PF3D7_1408600 (40S ribosomal protein S8) in Plasmodium falciparum

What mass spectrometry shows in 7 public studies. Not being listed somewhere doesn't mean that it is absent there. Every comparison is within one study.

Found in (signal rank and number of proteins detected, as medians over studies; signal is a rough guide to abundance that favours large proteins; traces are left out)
- asexual blood stage (Plasmodium falciparum with Homo sapiens) — rank 77 of 5900 (1 study)
- cultured cells — rank 65 of 3500 (3 studies, 57 to 72)
- stage V gametocytes — rank 220 of 2300 (1 study)
- cultured cells (Plasmodium falciparum with Homo sapiens) — rank 330 of 2500 (1 study)
- gametocytes — rank 490 of 4300 (1 study)

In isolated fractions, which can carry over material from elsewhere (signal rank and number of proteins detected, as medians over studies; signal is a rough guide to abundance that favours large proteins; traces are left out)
- gametocytes, 45-60% sucrose fraction — rank 350 of 1700 (1 study)
- gametocytes, 35-45% sucrose fraction — rank 360 of 1700 (1 study)
- gametocytes, 25-35% sucrose fraction — rank 400 of 1600 (1 study)